Cpne9 Copine-9 in Mus musculus

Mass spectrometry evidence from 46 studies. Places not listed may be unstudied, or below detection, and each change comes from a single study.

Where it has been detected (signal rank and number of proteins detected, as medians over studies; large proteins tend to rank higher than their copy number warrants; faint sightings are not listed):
- thalamus — #1100 of 8800 (1 study)
- Purkinje cells — #1200 of 2600 (1 study)
- cerebellum — #1800 of 5500 (9 studies, middle half 1700 to 2000)
- cortex — #2700 of 6700 (1 study)
- hippocampus — #2900 of 5700 (4 studies, 290 to 4500)
- striatum — #3300 of 7200 (4 studies, 250 to 3800)
- prefrontal cortex — #3200 of 6300 (2 studies, 3100 to 3300)
- brain — #3500 of 6700 (17 studies, middle half 3200 to 3900)
- nucleus accumbens — #3200 of 5400 (1 study)
- dentate gyrus — #3300 of 4700 (1 study)
- cerebral cortex — #4400 of 7000 (4 studies, 2800 to 5000)
- retina — #4800 of 7300 (1 study)
- hippocampal graft (Homo sapiens with Mus musculus) — #5300 of 7600 (1 study)
- liver — #6700 of 11000 (1 study)
- kidney — #7100 of 11000 (1 study)

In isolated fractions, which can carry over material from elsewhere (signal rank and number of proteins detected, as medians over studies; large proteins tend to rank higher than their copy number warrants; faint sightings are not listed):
- striatum, synaptosomes — #190 of 7800 (1 study)

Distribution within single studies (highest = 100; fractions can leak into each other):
- cerebellum 100, cerebral cortex 25, hippocampus 17
- brain 100, liver 28, kidney 23
- cerebellum 100, striatum 43, tectum 35, frontal cortex 29, down to olfactory bulb 8

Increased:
- 4 weeks vs 1 week of age — brain of C57BL/6J mice — 7.6-fold (n=9)

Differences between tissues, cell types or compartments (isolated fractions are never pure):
- cerebellum vs hippocampus, males — Mus musculus synaptic membranes — quantified only in cerebellum male (n=4)
- cerebellum vs frontal cortex — Mus musculus — 3.1-fold higher (n=8)
- kidney vs brain — Mus musculus — 4.5-fold lower (n=2)
- liver vs brain — Mus musculus — 3.6-fold lower (n=2)